**Pseudomonas aeruginosa without the Juk immune system: five minutes of phiKZ infection versus uninfected cells**

Pseudomonas aeruginosa cells lacking the jumbophage killer (Juk) immune system were infected with the jumbo phage phiKZ at a multiplicity of 2.5 for five minutes and compared with uninfected cells. phiKZ forms a nucleus-like compartment bounded by the protein chimallin and positions it with its own tubulin-like protein. This comparison shows the early course of infection when no Juk defence is present.

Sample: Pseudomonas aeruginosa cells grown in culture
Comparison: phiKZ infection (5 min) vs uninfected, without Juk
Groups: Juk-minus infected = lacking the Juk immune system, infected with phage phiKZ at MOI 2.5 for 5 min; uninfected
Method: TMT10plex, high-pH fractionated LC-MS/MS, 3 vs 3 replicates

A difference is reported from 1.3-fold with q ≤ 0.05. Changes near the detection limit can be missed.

Of 3347 proteins tested, 126 were higher and 7 lower in “Juk-minus infected” than in “uninfected”.

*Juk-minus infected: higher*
id,description,factor,replicates_agreeing,q
Q8SCP8,PHIKZ264,21×,3/3,0.002
Q8SCN2,PHIKZ280,19×,3/3,0.03
Q8SDA9,PHIKZ053,17×,2/2,0.01
L7T0M9,PHIKZ283.1,17×,3/3,0.02
Q8SD53,PHIKZ109,17×,3/3,0.004
Q8SCS4,PHIKZ238,17×,3/3,0.008
PHIKZ039,Phage tubulin-like protein,16×,3/3,0.01
Q8SDD9,PHIKZ023,15×,3/3,0.03
Q8SCM8,PHIKZ284,15×,3/3,0.01
L7SZ01,PHIKZ041.2,14×,2/2,0.01
Q8SDE8,PHIKZ014,14×,3/3,0.003
Q8SCY9,PHIKZ173,14×,3/3,0.03
Q8SCV0,PHIKZ212,13×,2/2,0.005
Q8SCT0,PHIKZ232,13×,3/3,0.01
Q8SD55,PHIKZ107,13×,3/3,0.02
Q8SCP2,PHIKZ270,13×,3/3,0.04
Q8SCV8,PHIKZ204,13×,2/2,0.005
PHIKZ054,Chimallin,12×,3/3,0.005
Q8SDF7,PHIKZ005,12×,3/3,0.005
Q8SCV6,PHIKZ206,12×,3/3,0.004
L7SZ14,PHIKZ107.1,11×,3/3,0.002
Q8SD94,PHIKZ068,11×,3/3,0.01
Q8SDC5,PHIKZ037,11×,3/3,0.003
Q8SCM3,PHIKZ289,11×,3/3,0.004
Q8SCM9,PHIKZ283,11×,3/3,0.03
Q8SDC4,PHIKZ038,10×,3/3,0.001
Q8SCX4,dTMP kinase,10×,3/3,0.005
Q8SCU6,PHIKZ216,10×,3/3,0.005
Q8SCN1,PHIKZ281,9.7×,3/3,0.01
Q8SCM5,PHIKZ287,8.9×,3/3,0.003
Q8SD42,Major capsid protein,8.8×,3/3,0.002
Q8SCN9,PHIKZ273,8.5×,3/3,0.003
L7T4A8,PHIKZ185.1,8.4×,3/3,0.01
Q8SD93,PHIKZ069,8.4×,3/3,0.003
Q8SCT1,PHIKZ231,8.3×,3/3,0.01
Q8SDE5,PHIKZ017,8×,3/3,0.03
Q8SDB9,PHIKZ043,8×,3/3,0.02
Q8SCR5,PHIKZ247,7.9×,3/3,0.03
Q8SDA4,PHIKZ058,7.8×,3/3,0.006
Q8SCX3,PHIKZ189,7.8×,3/3,0.04
Q8SD52,PHIKZ110,7.8×,3/3,0.005
Q8SD41,PHIKZ121,7.7×,3/3,0.02
Q8SD40,PHIKZ122,7.7×,2/2,0.01
Q8SCM6,PHIKZ286,7.7×,3/3,0.007
Q8SDE0,PHIKZ022,7.6×,3/3,0.02
Q8SCW8,PHIKZ194,7.6×,2/2,0.02
Q8SD37,PHIKZ125,7.5×,3/3,0.001
Q8SCR8,PHIKZ244,7.5×,3/3,0.03
L7T496,PHIKZ109.1,7.3×,3/3,0.03
Q8SDA7,PHIKZ055,7.3×,3/3,0.002
Q8SCU3,PHIKZ219,7.1×,3/3,0.006
Q8SCS7,Thymidylate synthase,7.1×,3/3,0.01
Q8SDD2,PHIKZ030,7.1×,3/3,0.006
Q8SCN6,PHIKZ276,7×,3/3,0.002
Q8SCX5,PHIKZ187,6.9×,3/3,0.009
Q8SD88,PHIKZ074,6.8×,3/3,0.005
Q8SD92,PHIKZ070,6.8×,3/3,0.04
Q8SCX2,PHIKZ190,6.8×,2/2,0.03
Q8SCN5,PHIKZ277,6.6×,3/3,0.005
Q8SCV4,PHIKZ208,6.6×,3/3,0.01
Q8SCP0,PHIKZ272,6.6×,3/3,0.02
Q8SCR9,PHIKZ243,6.4×,3/3,0.005
Q8SCN3,PHIKZ279,6.4×,2/2,0.04
Q8SDE6,PHIKZ016,6.1×,3/3,0.01
Q8SCR7,PHIKZ245,6×,3/3,0.05
Q8SD57,PHIKZ105,6×,3/3,0.03
Q8SCM7,PHIKZ285,6×,3/3,0.01
Q8SDC6,PHIKZ036,5.6×,3/3,0.006
Q8SCN4,PHIKZ278,5.6×,3/3,0.009
Q8SD38,PHIKZ124,5.5×,3/3,0.009
Q8SDD3,PHIKZ029,5.4×,3/3,0.01
Q8SD65,PHIKZ097,5.3×,3/3,0.01
Q8SCR3,PHIKZ249,5.3×,3/3,0.03
Q8SCR1,PHIKZ251,5.3×,3/3,0.02
Q8SD19,PHIKZ143,5.2×,2/2,0.03
Q8SDE7,PHIKZ015,5.2×,3/3,0.003
Q8SD29,PHIKZ133,5.2×,3/3,0.005
Q8SCP5,PHIKZ267,5.1×,2/2,0.01
Q8SCT4,PHIKZ228,5.1×,3/3,0.009
Q8SCS1,PHIKZ241,5×,3/3,0.009
Q8SDD4,PHIKZ028,5×,3/3,0.02
Q8SD39,PHIKZ123,5×,3/3,0.03
Q8SCX1,PHIKZ191,4.9×,3/3,0.03
Q8SDF1,PHIKZ011,4.9×,3/3,0.02
Q8SCQ2,PHIKZ260,4.8×,3/3,0.005
Q8SD05,PHIKZ157,4.8×,3/3,0.006
Q8SCR2,PHIKZ250,4.8×,3/3,0.04
Q8SCU0,PHIKZ222,4.7×,2/2,0.03
Q8SD75,PHIKZ087,4.6×,3/3,0.05
Q8SD16,PHIKZ146,4.6×,3/3,0.03
Q8SDF5,PHIKZ007,4.6×,3/3,0.02
Q8SD91,PHIKZ071,4.5×,3/3,0.02
Q8SDF0,PHIKZ012,4.5×,3/3,0.04
Q8SD67,PHIKZ095,4.5×,3/3,0.002
Q8SD72,PHIKZ090,4.5×,3/3,0.003
Q8SD89,DNA-directed RNA polymerase,4.5×,3/3,0.01
Q8SD76,PHIKZ086,4.5×,3/3,0.01
Q8SD51,PHIKZ111,4.5×,3/3,0.006
Q8SD69,PHIKZ093,4.4×,3/3,0.03
Q8SD00,PHIKZ162,4.4×,3/3,0.03
Q8SCQ7,PHIKZ255,4.4×,3/3,0.05
Q8SD68,PHIKZ094,4.4×,3/3,0.003
L7SZ35,PHIKZ246.1,4.3×,2/2,0.02
Q8SD09,PHIKZ153,4.2×,3/3,0.02
Q8SCN7,PHIKZ275,4.1×,3/3,0.003
Q8SD35,PHIKZ127,4.1×,3/3,0.01
L7SZ42,PHIKZ260.1,4×,3/3,0.02
Q8SDD1,PHIKZ031,4×,3/3,0.006
Q8SCZ6,PHIKZ166,3.9×,3/3,0.01
Q8SCS5,PHIKZ237,3.8×,3/3,0.01
Q8SD73,PHIKZ089,3.5×,3/3,0.006
Q8SD30,PHIKZ132,3.5×,3/3,0.04
Q8SCP6,PHIKZ266,3.5×,2/2,0.03
Q8SCY4,PHIKZ178,3.3×,3/3,0.02
Q8SCQ8,PHIKZ254,3.1×,3/3,0.03
Q8SCZ9,PHIKZ163,3×,3/3,0.04
Q8SD77,PHIKZ085,2.8×,3/3,0.03
Q8SCV9,PHIKZ203,2.7×,3/3,0.004
Q8SCY5,PHIKZ177,2.7×,3/3,0.04
Q8SCX7,PHIKZ185,2.6×,3/3,0.04
Q8SDF3,PHIKZ009,2.6×,3/3,0.03
Q8SD23,PHIKZ139,2.6×,3/3,0.04
Q8SD54,PHIKZ108,2.5×,3/3,0.04
lap,Aminopeptidase,2.2×,3/3,0.01
L7SZ11,PHIKZ115.2,1.9×,3/3,0.04
adhC,S-(hydroxymethyl)glutathione dehydrogenase,1.3×,3/3,0.05

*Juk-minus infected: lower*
gene_name,protein,factor,replicates_agreeing,q
pqsA,Anthranilate--CoA ligase,2.9×,3/3,0.02
narG,Nitrate reductase (quinone),2×,3/3,0.05
pvdA,L-ornithine N(5)-monooxygenase,1.8×,2/2,0.04
arcD,Arginine/ornithine antiporter,1.6×,3/3,0.03
PA4571,Probable cytochrome c,1.6×,3/3,0.01
mucA,Sigma factor AlgU negative regulatory protein,1.5×,3/3,0.03
hldD,ADP-L-glycero-D-manno-heptose-6-epimerase,1.5×,3/3,0.04

The increases are almost entirely phage proteins. They include chimallin, the phage tubulin-like protein and a phage dTMP kinase, consistent with early expression of the machinery that builds the phage nucleus and supplies DNA precursors. Among the few host proteins that fall are PqsA, which starts quinolone signal synthesis, and the pyoverdine enzyme PvdA.